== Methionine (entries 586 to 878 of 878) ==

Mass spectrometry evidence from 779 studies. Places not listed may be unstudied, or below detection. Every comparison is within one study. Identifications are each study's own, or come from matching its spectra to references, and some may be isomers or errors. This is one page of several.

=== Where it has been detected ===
cultured cells (Vibrio cholerae) — 1 study
seed (Vigna unguiculata) — 1 study
wine (Vitis vinifera) — 1 study
tadpole (Xenopus tropicalis) — 1 study
whole tadpole (Xenopus tropicalis) — 1 study
endosperm (Zea mays) — 1 study
leaf (Zea mays with Cochliobolus heterostrophus) — 1 study
edible part (Zea mays) — 1 study
gut (microbial community with Mus musculus) — 1 study
small intestine contents (microbial community with Mus musculus) — 1 study
cecal contents (microbial community with Mus musculus) — 1 study
feces (microbial community) — 1 study
sewage sludge (microbial community) — 1 study
feces (microbial community with Canis lupus) — 1 study
feces (microbial community with Felis chaus) — 1 study
feces (microbial community with Hyaena hyaena) — 1 study
feces (microbial community with Nasua nasua) — 1 study
feces (microbial community with Panthera pardus) — 1 study
feces (microbial community with Panthera tigris) — 1 study
feces (microbial community with Ursus arctos) — 1 study
feces (microbial community with Varecia variegata) — 1 study
cereal vinegar sediment (microbial community) — 1 study
dental plaque (microbial community with Homo sapiens) — 1 study
cecal microbiota (microbial community) — 1 study
open ocean surface seawater (microbial community) — 1 study
feces (microbial community with Canis lupus familiaris) — 1 study
cultured cells (microbial community) — 1 study
surface seawater (microbial community) — 1 study
deep chlorophyll maximum (microbial community) — 1 study
lake water column (microbial community) — 1 study
oceanic water column (microbial community) — 1 study

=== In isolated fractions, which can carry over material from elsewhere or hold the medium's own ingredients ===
culture medium (Mus musculus) — 3 studies
cultured cells, culture medium (Escherichia coli) — 2 studies
culture medium (Homo sapiens) — 2 studies
HL-1 cells, culture medium (Mus musculus) — 2 studies
cultured cells, culture medium (Acinetobacter johnsonii) — 1 study
cultured cells, culture medium (Acinetobacter radioresistens) — 1 study
cultured cells, culture medium (Acutalibacter muris) — 1 study
cultured cells, culture medium (Akkermansia muciniphila) — 1 study
egg, polar extract (Apis mellifera) — 1 study
root exudate (Avena barbata) — 1 study
cultured cells, culture medium (Bacteroides caecimuris) — 1 study
cultured cells, culture medium (Bifidobacterium animalis) — 1 study
cultured cells, culture medium (Blautia coccoides) — 1 study
cultured cells, culture medium (Clostridium innocuum) — 1 study
cultured cells, culture medium (Eggerthella lenta) — 1 study
cultured cells, culture medium (Enterocloster clostridioformis) — 1 study
cultured cells, culture medium (Enterococcus faecalis) — 1 study
cultured cells, ethyl acetate extract of culture broth (Escherichia coli) — 1 study
cultured cells, culture medium (Flavonifractor plautii) — 1 study
BeWo cells, culture medium (Homo sapiens) — 1 study
breast milk, fat fraction (Homo sapiens) — 1 study
breast milk, skim fraction (Homo sapiens) — 1 study
endometrial mesenchymal stem cells, culture medium (Homo sapiens) — 1 study
HT-29 cells, culture medium (Homo sapiens) — 1 study
Caco-2 cells, culture medium (Homo sapiens) — 1 study
cardiac fibroblasts, culture medium (Homo sapiens) — 1 study
BT-474 cells, culture medium (Homo sapiens) — 1 study
CAR-T cells, culture medium (Homo sapiens) — 1 study
erythrocyte culture medium, culture medium (Homo sapiens) — 1 study
erythrocyte culture medium, culture medium (Homo sapiens with Babesia divergens) — 1 study
lymphoblastoid cell lines, culture medium (Homo sapiens) — 1 study
neural progenitor cells, culture medium (Homo sapiens) — 1 study
cultured cells, culture medium (Limosilactobacillus reuteri) — 1 study
cultured cells, culture medium (Muribaculum intestinale) — 1 study
skeletal muscle, mitochondrial matrix (Mus musculus) — 1 study
skeletal muscle, extramitochondrial buffer (Mus musculus) — 1 study
skeletal muscle, mitochondria (Mus musculus) — 1 study
C2C12 myotubes, culture medium (Mus musculus) — 1 study
heart interstitial fluid, interstitial fluid (Mus musculus) — 1 study
kidney interstitial fluid, interstitial fluid (Mus musculus) — 1 study
liver interstitial fluid, interstitial fluid (Mus musculus) — 1 study
lung interstitial fluid, interstitial fluid (Mus musculus) — 1 study
mesenchymal stem cells, cytosol (Mus musculus) — 1 study
mesenchymal stem cells, mitochondria (Mus musculus) — 1 study
brain, tissue homogenate supernatant (Mus musculus with Staphylococcus aureus) — 1 study
galea, tissue homogenate supernatant (Mus musculus with Staphylococcus aureus) — 1 study
periprosthetic tissue, tissue homogenate supernatant (Mus musculus with Staphylococcus aureus) — 1 study
cultured cells, culture medium (Streptococcus mutans) — 1 study
HEC-1-A cells, culture medium (Streptococcus pyogenes with Homo sapiens) — 1 study
cultured cells, culture medium (Turicimonas muris) — 1 study
cultured cells, culture medium (Veillonella parvula) — 1 study
culture medium (microbial community with Mus musculus) — 1 study
surface seawater, particulate matter (microbial community) — 1 study
reactor water, culture medium (microbial community) — 1 study

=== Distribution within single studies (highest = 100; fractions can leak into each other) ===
Canis lupus familiaris: ileum 100, duodenum 86, colon 3, rectum 2
Mus musculus: heart 100, kidney 85, lung 64, liver 27
Mus musculus: kidney interstitial fluid interstitial fluid 100, heart interstitial fluid interstitial fluid 80, lung interstitial fluid interstitial fluid 54, liver interstitial fluid interstitial fluid 49
Homo sapiens: HK-2 cells 100, 786-M2A cells 49, 786-M1A cells 40, 786-O cells 34

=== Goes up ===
4T1-SkM subline vs parental 4T1, in mouse 4T1 breast cancer cells: 2× (n=3)
glucose deprivation (24 h) vs untreated, in human BIN-67 ovarian cancer cells: 2× (n=4)
glutamine deprivation (24 h) vs untreated, in human BIN-67 ovarian cancer cells: 3.7× (n=4)
low vs adequate vitamin A status, in plasma of lactating women: 1.7× (n=5)
bleomycin (1 week) vs saline, in bronchoalveolar lavage fluid of adult male C57BL/6 mice: 2.2× (n=6)
bleomycin (2 weeks) vs saline, in bronchoalveolar lavage fluid of adult male C57BL/6 mice: 1.9× (n=6)
20 mM dimethylmalonate vs untreated, in human BT-474 breast cancer cells: 1.6× (n=3)
20 µM rotenone vs untreated (24 h), in human BT-474 breast cancer cells: 1.5× (n=3)
40 µM Fasnall vs vehicle, in human BT-474 breast cancer cells: 1.7× (n=3)
40 uM Fasnall vs untreated, in human BT-474 breast cancer cells (intracellular metabolites): 1.7× (n=3)
MCJ knockout vs wild type, in CD8 CAR-T cells generated in vitro from mouse lymph node and spleen T cells: 1.7× (n=3)
Pgd knockout vs Pgd flox/flox control, in activated splenic CD8+ T cells from mice, cultured 24 h with anti-CD3, anti-CD28 and IL-2: 1.5× (n=3)
DSS colitis (1.5% DSS for 5 days) vs control, in cecal contents of C57BL/6 mice: 13× (n=5)
five-member bacterial community vs germ-free, in cecal contents of adult male Swiss Webster mice: 1.8× (n=9)
six-member bacterial community vs germ-free, in cecal contents of adult male Swiss Webster mice: 1.9× (n=9)
conventional microbiota vs germ-free, in cecal contents of adult male Swiss Webster mice: 2× (n=3)
simplified microbiota colonization vs germ-free, in cecum content of 12-week-old mice: 1.5× (n=8)
14SM colonization vs germ-free, both on fiber-free diet, in cecal contents of BALB/c mice colonized with a 14-member synthetic human gut microbiota vs cecal contents of germ-free BALB/c mice: 2.7× (n=4)
ampicillin vs vehicle, both with mock gavage, in cecum tissue of 8-week-old female C57BL/6J mice: 2.3× (n=5)
high-fat high-sucrose (western) diet vs chow diet, in cecum of male C57BL/6J mice: 2× (n=3)
embryonic (E14.5) CSF vs adult female CSF, both fresh, in fresh cerebrospinal fluid of CD-1 mice vs fresh cerebrospinal fluid of adult CD-1 mice: 1.7× (n=4)
embryonic (E14.5) CSF vs adult male CSF, both fresh, in fresh cerebrospinal fluid of CD-1 mice vs fresh cerebrospinal fluid of adult CD-1 mice: 1.6× (n=4)
embryonic (E14.5) CSF vs adult female CSF, both frozen, in frozen cerebrospinal fluid of CD-1 mice vs frozen cerebrospinal fluid of adult CD-1 mice: 4.8× (n=4)
embryonic (E14.5) CSF vs adult male CSF, both frozen, in frozen cerebrospinal fluid of CD-1 mice vs frozen cerebrospinal fluid of adult CD-1 mice: 2.2× (n=4)
LPM virulence-inducing medium (20 h) vs LB rich medium, in Salmonella Typhimurium ATCC 14028 cells grown in Luria-Bertani medium: 1.7× (n=3)
ridA knockout vs wild type, in Salmonella enterica serovar Typhimurium cells grown in M9 minimal medium: 2× (n=6)
ridA Rid2 Rid7 triple knockout vs wild type, in Salmonella enterica serovar Typhimurium cells grown in M9 minimal medium: 2.1× (n=6)
adaptively evolved crp mutant populations vs ancestral crp mutant, in Escherichia coli K-12 MG1655 cells grown aerobically in glucose minimal medium with MOPS: 1.6× (n=6)
rapamycin vs DMSO, wild-type, in Saccharomyces cerevisiae cells grown in YPAD medium: 2.7× (n=4)
rapamycin vs DMSO, gem1 knockout, in Saccharomyces cerevisiae cells grown in YPAD medium: 2× (n=4)
MOPS rich medium vs MOPS minimal medium, growth stages pooled, in Escherichia coli BW25113 cells grown in MOPS rich medium vs Escherichia coli BW25113 cells grown in MOPS minimal medium with glucose: 27× (n=12)
2 h after SAM withdrawal vs 0 h, in SAM1 SAM2 double-knockout Saccharomyces cerevisiae cells (CEN.PK): 12× (n=3)
4 h after SAM withdrawal vs 0 h, in SAM1 SAM2 double-knockout Saccharomyces cerevisiae cells (CEN.PK): 49× (n=3)
6 h after SAM withdrawal vs 0 h, in SAM1 SAM2 double-knockout Saccharomyces cerevisiae cells (CEN.PK): 97× (n=3)
15 h after SAM withdrawal vs 0 h, in SAM1 SAM2 double-knockout Saccharomyces cerevisiae cells (CEN.PK): 52× (n=3)
PolG D256A mutant vs wild-type PolG tumor-derived cell lines, in culture medium conditioned by mouse non-small-cell lung cancer tumor-derived cell lines: 4.5× (n=4)
early stage ESCC tumour vs normal tissue, in esophageal mucosa tissue from people with or without esophageal squamous cell carcinoma: 1.6× (n=16)
Escherichia coli colonization vs germ-free, in feces of germ-free C57BL/6 mice: 2.4× (n=3)
exclusive enteral nutrition diet vs omnivore diet, in stool of healthy adult volunteers: 1.6× (n=10)
Anaerostipes sp. mono-colonization vs germ-free, in feces of adult male Swiss Webster mice: 1.5× (n=8)
week 4 vs week 1 after diagnosis, in stool of people with primary Clostridioides difficile infection: 1.5× (n=36)
age 2 months vs birth, in feces of infants and young children: 2.1× (n=40)
age 6 months vs birth, in feces of infants and young children: 1.6× (n=40)
age 24 months vs birth, in feces of infants and young children: 3× (n=40)
Crohn's disease vs healthy controls, in human feces: 2× (n=27)
high-cellulose purified diet with 8% inulin vs low-fiber purified diet, both with anti-PD-1, in feces of female C57BL/6J mice bearing subcutaneous tumors: 2.1× (n=6)
Altered Schaedler flora colonization vs germ-free, in feces of adult male C57BL/6 mice: 2× (n=6)
specific pathogen free microbiota vs germ-free, in feces of adult male C57BL/6 mice: 7.9× (n=6)
high temperature vs control temperature, 7 days, in flag leaves of stay-green bread wheat genotype: 2× (n=6)
high temperature vs control temperature, 10 days, in flag leaves of stay-green bread wheat genotype: 1.9× (n=6)
high temperature vs control temperature, 7 days, in flag leaves of bread wheat cultivar Sonalika: 2.5× (n=6)
mdx vs C57BL10 control, both sedentary, in gastrocnemius muscle of adult male mice: 1.7× (n=5)
CHCHD10 S55L mutant vs wild type at 125 days, in heart tissue of mice: 1.6× (n=6)
CHCHD10 S55L mutant vs wild type at 225 days, in heart tissue of mice: 1.7× (n=5)
TB-peptide after LPS vs LPS alone (3 mg/kg LPS, 18 h), in hearts of young adult (10-week-old) male C57BL/6J mice: 1.6× (n=6)
CHCHD10 S59L/+ knock-in vs wild type, in heart of symptomatic mice: 1.5× (n=12)
ZT18 vs ZT6 in wild type, in heart ventricles of 10-week-old male mice: 2.2× (n=3)
ZT18 vs ZT6 in Rev-erb knockout, in heart ventricles of 10-week-old male mice: 2.3× (n=3)
MuRF1 shRNA vs scrambled shRNA, no stretch, in culture medium of HL-1 atrial cardiomyocyte cells transduced with MuRF1 shRNA adenovirus vs culture medium of HL-1 atrial cardiomyocyte cells transduced with scrambled shRNA adenovirus: 1.6× (n=6)
MuRF1 shRNA vs scrambled shRNA, after 6 h stretch, in culture medium of HL-1 atrial cardiomyocyte cells transduced with MuRF1 shRNA adenovirus vs culture medium of HL-1 atrial cardiomyocyte cells transduced with scrambled shRNA adenovirus: 2.1× (n=6)
MuRF1 shRNA vs scrambled shRNA, after 6 h stretch and 12 h unloading, in culture medium of HL-1 atrial cardiomyocyte cells transduced with MuRF1 shRNA adenovirus vs culture medium of HL-1 atrial cardiomyocyte cells transduced with scrambled shRNA adenovirus: 2× (n=6)
cystine deprivation vs complete medium, in human HT1080 fibrosarcoma cells: 1.5× (n=3)
1000 nM methotrexate (24 h) vs vehicle, in human K562 cells: 1.9× (n=10)
240 min vs baseline of perfusion, warm ischemia kidneys, in perfusate of isolated pig kidneys perfused normothermically with autologous whole blood: 8.4× (n=6)
4 h of perfusion vs baseline in control kidneys, in red blood cell based perfusate of isolated normothermically perfused pig kidneys: 140× (n=3)
4 h of perfusion vs baseline in warm ischemia kidneys, in red blood cell based perfusate of isolated normothermically perfused pig kidneys: 54× (n=3)
4 h of perfusion vs baseline in cold ischemia kidneys, in red blood cell based perfusate of isolated normothermically perfused pig kidneys: 85× (n=4)
60 min of perfusion vs baseline, kidneys donated after circulatory death, in perfusate of normothermically perfused human kidneys donated after circulatory death and not used for transplantation: 150× (n=4)
2 h of perfusion vs baseline, kidneys donated after circulatory death, in perfusate of normothermically perfused human kidneys donated after circulatory death and not used for transplantation: 250× (n=4)
4 h of perfusion vs baseline, kidneys donated after circulatory death, in perfusate of normothermically perfused human kidneys donated after circulatory death and not used for transplantation: 410× (n=4)
green LED (510 nm) vs white fluorescent light, 1 day at 300 µmol/(m2 s), in third leaf of red leaf lettuce (cv. Banchu Red Fire) seedlings grown hydroponically: 1.5× (n=5)
green LED (524 nm) vs white fluorescent light, 1 day at 300 µmol/(m2 s), in third leaf of red leaf lettuce (cv. Banchu Red Fire) seedlings grown hydroponically: 1.6× (n=5)
red LED (680 nm) vs white fluorescent light, 1 day at 300 µmol/(m2 s), in third leaf of red leaf lettuce (cv. Banchu Red Fire) seedlings grown hydroponically: 1.7× (n=5)
drought for 14 days vs well-watered, wild type, in rosette leaves of 3-week-old Arabidopsis thaliana Col-0 (DR5 line) plants: 5.6× (n=5)
day 1 vs day 7 after birth, in liver of C57BL/6 mice: 1.9× (n=3)
iron dextran infusion vs saline infusion, without irradiation, in liver of adult mice: 2.3× (n=4)
chronic 5% CCl4 vs olive oil control, in liver of mice: 2.2× (n=6)
chronic 10% CCl4 vs olive oil control, in liver of mice: 1.9× (n=6)
acute 5% CCl4 vs olive oil control, in liver of mice: 3.2× (n=6)
4T1 breast cancer (14 days) vs sham, in wild type, in liver of adult female BALB/c mice: 1.6× (n=5)
CSF1-Fc vs saline, both after 24 h fast, in liver of adult male C57BL/6J mice: 1.7× (n=4)
hSPAR overexpression vs empty vector, in human MDA-MB-231 breast cancer cells: 4.2× (n=3)
hSPAR-C overexpression vs empty vector, in human MDA-MB-231 breast cancer cells: 4.4× (n=3)
AICAR (500 nM) vs vehicle, both in 2000 nM folic acid, in mouse erythroleukemia (MEL) cells: 3× (n=3)
SHIN1 (1.25 uM) vs vehicle, both in 2000 nM folic acid, in mouse erythroleukemia (MEL) cells: 3.4× (n=3)
100 nM folic acid for 6 days vs 2,000 nM folic acid, in mouse erythroleukemia (MEL) cells in culture: 1.5× (n=3)
100 nM folic acid for 8 days vs 2,000 nM folic acid, in mouse erythroleukemia (MEL) cells in culture: 1.6× (n=3)
BCS vs vehicle, in human NALM6 leukemia cells: 1.6× (n=3)
pollination vs no pollination at 2 days after anthesis, wild type, in ovaries of Micro-Tom tomato plants: 1.9× (n=6)
day 14 vs day 3 post-infection, in periprosthetic tissue homogenate supernatant from C57BL/6J mice with S. aureus prosthetic joint infection: 2× (n=5)
soaked 5 h vs control (unsoaked) seeds, in seeds of cowpea (Vigna unguiculata): 1.5× (n=3)
germinated 24 h (30 °C, 6 h light, 110% water) vs soaked 5 h, in seeds of cowpea (Vigna unguiculata): 11× (n=3)
35 °C vs 25 °C germination, both dark and 80% water, in seeds of cowpea (Vigna unguiculata): 4.2× (n=3)
early imbibition at 25°C (12 h) vs dry seeds, in seeds of Lens culinaris cv. Anicia: 5.4× (n=3)
late (24 h) vs early (12 h) imbibition at 25°C, in seeds of Lens culinaris cv. Anicia: 2.5× (n=3)
early imbibition at 30°C (8 h) vs dry seeds, in seeds of Lens culinaris cv. Anicia: 5.9× (n=3)
late (24 h) vs early (8 h) imbibition at 30°C, in seeds of Lens culinaris cv. Anicia: 2.1× (n=3)
acc1-5 mutant vs wild type, in 12-day-old Arabidopsis thaliana Col-0 seedlings: 1.5× (n=7)
copper depleted diet with zinc acetate vs copper replete diet with vehicle, in human SEM leukemia cells purified from the skulls (CNS) of xenografted NOD-SCID mice: 2.1× (n=6)
mto1 mutant vs wild type, in aerial parts of 18-day-old Arabidopsis thaliana Col-0 plants grown on MS medium: 32× (n=13)
muscle insulin receptor and IGF-1 receptor double knockout vs control, in skeletal muscle of mice: 1.5× (n=6)
5-FU vs untreated, in tumor-bearing mice, in skeletal muscle of BALB/c mice: 2.2× (n=6)
ZT22 vs ZT10 in wild type, in quadriceps muscle of 8-month-old male mice: 3.7× (n=3)
cysteine-rich diet vs purified control diet, in small intestine of adult mice: 1.5× (n=7)
11 Gy irradiation vs not irradiated, both iron-infused, in spleen of mice: 1.5× (n=5)
five-member bacterial community vs germ-free, in urine of adult male Swiss Webster mice: 2.7× (n=3)
22 h cold ischemia vs no ischemia, urine from second hour of perfusion, in urine from isolated normothermically perfused pig kidneys: 3.3× (n=6)
cholelithiasis with Liver-Gallbladder Damp-Heat syndrome vs healthy, in urine of adults with cholelithiasis vs urine of adults: 3.8× (n=28)

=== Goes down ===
MDI differentiation day 8 vs undifferentiated, in mouse 3T3-L1 cells: 2.2× (n=3)
Idh3b siRNA vs control siRNA, day 7 of differentiation, in mouse 3T3-L1 cells: 1.9× (n=3)
786-M1A ccRCC cells vs HK2 renal epithelial cells, in human 786-M1A clear cell renal carcinoma metastatic cells cultured in Plasmax with 2.5% FBS vs human HK2 renal proximal tubule epithelial cells cultured in Plasmax with 2.5% FBS: 1.7× (n=12)
786-O ccRCC cells vs HK2 renal epithelial cells, in human 786-O clear cell renal carcinoma cells cultured in Plasmax with 2.5% FBS vs human HK2 renal proximal tubule epithelial cells cultured in Plasmax with 2.5% FBS: 2.1× (n=12)
0.50% MgSO4 vs 0.01% MgSO4, in biofilms of Escherichia coli grown for 72 h in CFA medium: 1.6× (n=5)
aged vs young, in blood plasma of C57BL/6 mice: 1.8× (n=5)
120 min vs 0 min of insulin infusion, late fasting, in blood plasma of fasting northern elephant seals: 1.8× (n=5)
type 1 diabetes (hyperglycemic) vs non-diabetic, in blood plasma of non-obese diabetic (NOD) mice: 1.8× (n=30)
caloric restriction vs control diet, in plasma of mice: 1.5× (n=14)
vertical sleeve gastrectomy vs sham surgery, both refed for 2 hours, in blood plasma of rats after vertical sleeve gastrectomy vs blood plasma of rats after sham surgery: 1.7× (n=6)
febrile malaria in transmission season vs asymptomatic infection at end of dry season, in blood plasma of Malian individuals infected with Plasmodium falciparum: 1.8× (n=12)
high-dose glucagon infusion 4 h vs before infusion, in blood plasma of healthy adults with overweight or obesity: 1.7× (n=10)
lysine alpha-oxidase (150 U/kg, 7 h) vs PBS, in blood plasma of Aldh7a1-/- mice fed a 0.9% lysine diet: 1.6× (n=3)
immediately after sprint-interval exercise vs before exercise, in blood plasma of untrained adult men in the sprint-interval exercise arm: 1.8× (n=10)
16 h fast vs fed, SIRT1 overexpression, in serum of 15-month-old male mice: 1.6× (n=7)
4 h fast vs fed, SIRT1 overexpression, in serum of 15-month-old male mice: 2.1× (n=7)
4 h fast vs fed, SIRT6 overexpression, in serum of 15-month-old male mice: 2× (n=6)
fasted vs fed in TgL mice after tamoxifen, in serum of adult mice: 2.1× (n=4)
LPS + IFN-gamma (18 h) vs untreated, in Hif1a knockout cells, in bone marrow-derived macrophages from mice: 1.8× (n=4)
β-glucan training then LPS restimulation vs naive, in bone marrow-derived macrophages from C57BL/6 mice, differentiated in culture with M-CSF: 2× (n=8)
nurses aged 7-10 days vs newly emerged workers, in brains of honeybee workers: 1.9× (n=15)
cultivar Kasalath (indica) vs cultivar Nipponbare (japonica), in mature seeds (caryopses) of rice: 5.8× (n=4)
metronidazole vs placebo, both on high-fat diet, in cecal contents of 129S1/SvImJ mice: 1.9× (n=4)
vancomycin vs placebo, both on high-fat diet, in cecal contents of 129S1/SvImJ mice: 3.5× (n=4)
metronidazole vs placebo, both on high-fat diet, in cecal contents of C57BL/6J mice: 5.2× (n=4)
vancomycin vs placebo, both on high-fat diet, in cecal contents of C57BL/6J mice: 5.9× (n=4)
Clostridium sporogenes mono-colonization vs germ-free, in cecal contents of adult male Swiss Webster mice: 1.6× (n=4)
SPF microbiota colonization vs germ-free, in cecum content of 12-week-old mice: 2.4× (n=7)
amoxicillin vs vehicle, in luminal contents of the cecum of C57BL/6 mice: 3.2× (n=6)
fiber-rich vs fiber-free diet, both colonized with 14SM, in cecal contents of BALB/c mice colonized with a 14-member synthetic human gut microbiota: 7.8× (n=4)
24 h fasting vs fed, in wild-type mice, in cerebral cortex of 6-9 week old mice: 1.7× (n=10)
24 h fasting vs fed, in neuron-specific Depdc5 knockout mice, in cerebral cortex of 6-9 week old mice: 2.3× (n=10)
Fragile X syndrome vs typically developing, in postmortem cortex of adult human males: 2× (n=6)
CNS leukemia vs healthy control, in cerebrospinal fluid of adult NOD-SCID mice: 3× (n=4)
amoxicillin vs vehicle, in luminal contents of the colon of C57BL/6 mice: 2.2× (n=5)
MIPS15 (1 µM, 5 h) vs DMSO, in cultured bloodstream-form Trypanosoma brucei brucei strain 427 cells: 1.5× (n=4)
4 °C vs -1 °C, both at salinity 41, in axenic cultures of the sea-ice diatom Nitzschia lecointei: 1.7× (n=3)
5% D-tagatose vs no D-tagatose, both with 0.2% glucose, in Streptococcus gordonii DL1 cells grown in chemically defined medium with 0.2% glucose: 1.8× (n=4)
2 h methionine removal vs 0 h (methionine-supplemented), in met6 knockout Saccharomyces cerevisiae CEN.PK cells: 100× (n=3)
4 h methionine removal vs 0 h (methionine-supplemented), in met6 knockout Saccharomyces cerevisiae CEN.PK cells: 68× (n=3)
15 h methionine removal vs 0 h (methionine-supplemented), in met6 knockout Saccharomyces cerevisiae CEN.PK cells: 52× (n=3)
0.15 mM MnCl2 for 60 min vs untreated, yqgC sodA deletion, in Bacillus subtilis CU1065 cells grown in LB: 3.1× (n=3)
48 h vs 6 h of growth in CHG medium, in anaerobic liquid cultures of Fusobacterium nucleatum (cells and medium): 1.8× (n=3)
48 h vs 6 h of growth in Mega medium, in anaerobic liquid cultures of Fusobacterium nucleatum (cells and medium): 50× (n=3)
medium after 48 h of activated T cell culture vs blank medium at 48 h, in culture medium conditioned by activated mouse OT-I CD8+ T cells vs cell culture medium without cells, incubated for 48 h: 2.5× (n=3)
Bacteroides acidifaciens colonization vs germ-free, in feces of germ-free C57BL/6 mice: 2× (n=4)
clindamycin with synbiotic (end of 21-day treatment) vs baseline, in feces of healthy adult domestic shorthair research cats: 2.3× (n=7)
Type III hypospadias vs control, in foreskin tissue of young boys: 2.6× (n=6)
experienced foragers vs newly emerged workers (day 0), in guts (crop removed) of Apis mellifera worker honeybees: 1.5× (n=11)
LPS (1 mg/kg, 18 h) vs sham control, in hearts of aged (24-month-old) male C57BL/6J mice: 1.5× (n=5)
LPS (3 mg/kg, 18 h) vs sham control, in hearts of young adult (10-week-old) male C57BL/6J mice: 2.8× (n=6)
LPS vs baseline, in hippocampus of mice: 1.9× (n=4)
methionine removal vs methionine present, both cystine-deprived, in human HT1080 fibrosarcoma cells: 150× (n=3)
SNAT2 knockout (no doxycycline) vs SNAT2 re-expressed (doxycycline), in mouse HY15549 iSNAT2 KPC pancreatic cancer cells (endogenous Slc38a2 deleted, dox-inducible human SLC38A2): 4.7× (n=5)
Dars2 knockout vs control, both Dars2 fl/fl mice given tamoxifen, in intestinal epithelial cells from the proximal small intestine of adult Dars2 fl/fl mice: 1.7× (n=8)
60 min warm ischemia vs no ischemia, after 240 min of perfusion, in perfusate of isolated pig kidneys perfused normothermically with autologous whole blood: 1.9× (n=6)
60 min warm ischemia vs no ischemia, after 60 min of perfusion, in perfusate of isolated pig kidneys perfused normothermically with autologous whole blood: 1.8× (n=6)
warm ischemia vs control kidneys, at 4 h of perfusion, in red blood cell based perfusate of isolated normothermically perfused pig kidneys: 2.2× (n=3)
warm ischemia vs control kidneys, at 1 h of perfusion, in red blood cell based perfusate of isolated normothermically perfused pig kidneys: 2.3× (n=3)
2.0% PEG6000 vs no PEG6000 in wild type, in leaves of in vitro cultured hybrid aspen T89 shoots: 2× (n=5)
ischemic cardiomyopathy vs donor, females, in left ventricular myocardium of human hearts: 2.3× (n=5)
dilated cardiomyopathy vs donor, females, in left ventricular myocardium of human hearts: 2.3× (n=5)
involution day 4 vs lactation day 10, in liver of female rats: 1.7× (n=4)
day 28 vs day 7 after birth, in liver of C57BL/6 mice: 3.2× (n=5)
day 56 vs day 7 after birth, in liver of C57BL/6 mice: 4.3× (n=5)
daytime feeding vs night feeding, collected at ZT23, in liver of adult male C57BL/6 mice: 1.8× (n=3)
high-fat diet with 1.5% BHA vs high-fat diet alone, in liver of adult male and female C57BL/6J mice: 3.2× (n=14)
Fasnall (1 h) vs control, in liver of adult female NSG mice: 1.5× (n=3)
Fasnall (6 h) vs control, in liver of adult female NSG mice: 1.8× (n=3)
PIK3CA E545K mutant vs wild type, in human MCF7 breast cancer cells with PIK3CA: 2.6× (n=5)
TNFα + IL1β vs vehicle, 48 h, attached, in human MDA-MB-453 breast cancer cells cultured with 13C11-tryptophan: 1.9× (n=3)
homocysteine medium (24 h) vs methionine medium, in human MDA-MB-468 breast cancer cells: 1.7× (n=4)
Leishmania donovani infection (12 h) vs uninfected, in human monocyte-derived macrophages differentiated with M-CSF: 2.4× (n=7)
Leishmania donovani infection (36 h) vs uninfected, in human monocyte-derived macrophages differentiated with M-CSF: 2.6× (n=5)
red-eye pupae vs prepupae, in whole pupae of the alfalfa leafcutting bee Megachile rotundata: 2× (n=20)
42 days of cold storage vs 1 day, in leukodepleted packed red blood cells from healthy adult donors in ACD-A/AS-3 additive solution, cold-stored: 8.6× (n=6)
streptozotocin-induced diabetes (12 weeks) vs vehicle control, in retina of C57BL/6 mice: 3.7× (n=5)
anticyclonic vs cyclonic eddy center, 20 m above deep chlorophyll maximum, in suspended particulate matter from the North Pacific Subtropical Gyre collected on 0.2 um filters: 3.6× (n=3)
CT26 tumor-bearing vs non-tumor-bearing, in skeletal muscle of BALB/c mice: 1.6× (n=6)
BST204 100 mg/kg plus 5-FU vs 5-FU alone, in tumor-bearing mice, in skeletal muscle of BALB/c mice: 1.5× (n=6)
grass-fed (pasture-finished) vs grain-fed, in longissimus dorsi muscle (ribeye) of Black Angus cattle: 1.6× (n=8)
maturity period vs expansion period, in son bulbs of field-grown Corydalis yanhusuo: 2× (n=3)
Berkeley sickle cell disease vs wild type, in CD11b-positive macrophages isolated from spleen of female mice: 6.3× (n=10)
radiation plus nanoparticle therapy vs radiation alone, in Gr1-positive tumor-associated myeloid cells isolated by magnetic beads from brain tumors of glioma-bearing mice: 1.6× (n=3)
conventional microbiota vs germ-free, in urine of adult male Swiss Webster mice: 2.1× (n=3)
Ndufs4 knockout vs wild type, in urine of fasted male mice: 2.1× (n=25)
fasting for 4 hours vs fed ad libitum, in whole Caenorhabditis elegans worms: 1.8× (n=3)

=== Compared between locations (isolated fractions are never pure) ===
colon vs ileum, in intestinal contents of healthy adult dogs: 9.9× lower (n=6)
kidney vs liver, in Mus musculus: 1.8× higher (n=3)
kidney vs liver, in Mus musculus: 2.4× higher (n=3)
liver vs kidney, both saline-treated, in Mus musculus: 3× lower (n=5)
liver vs kidney, in Mus musculus: 2.4× lower (n=3)
liver vs heart, in Mus musculus: 4.2× lower (n=8)
liver vs heart interstitial fluid, in Mus musculus interstitial fluid: 2.4× lower (n=8)
sea-ice meltwater vs seawater, in particulate matter from sea-ice meltwater near Palmer Station, western Antarctic Peninsula vs particulate matter from surface seawater near Palmer Station, western Antarctic Peninsula: 3.6× lower (n=3)
175 m vs deep chlorophyll maximum, in suspended particulate matter from the North Pacific Subtropical Gyre collected on 0.2 um filters: 6.1× lower (n=33)